**Trypanosoma cruzi Tc00.1047053506559.380 Centrin, putative**

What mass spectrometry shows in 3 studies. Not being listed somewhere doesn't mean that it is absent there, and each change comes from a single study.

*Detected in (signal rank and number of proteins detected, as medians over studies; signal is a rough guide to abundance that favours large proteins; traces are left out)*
cultured cells (Trypanosoma cruzi with Rattus norvegicus) — rank 740 of 3100 (1 study)
cultured cells — rank 600 of 1900 (1 study)
amastigotes — rank 990 of 4700 (1 study)
cultured cells — rank 770 of 2600 (2 studies, 740 to 810)
epimastigotes — rank 1400 of 7500 (1 study)
trypomastigotes — rank 1300 of 3400 (1 study)

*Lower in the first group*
Trypanosoma cruzi Sylvio X10 metacyclic trypomastigotes purified from culture vs Trypanosoma cruzi Sylvio X10 epimastigotes from axenic culture; metacyclic trypomastigotes vs epimastigotes: 1.7x (n=4)
Trypanosoma cruzi Sylvio X10 cell culture-derived trypomastigotes from infected H9-C2 cardiomyocyte cultures vs Trypanosoma cruzi Sylvio X10 epimastigotes from axenic culture; cell-derived trypomastigotes vs epimastigotes: 1.7x (n=4)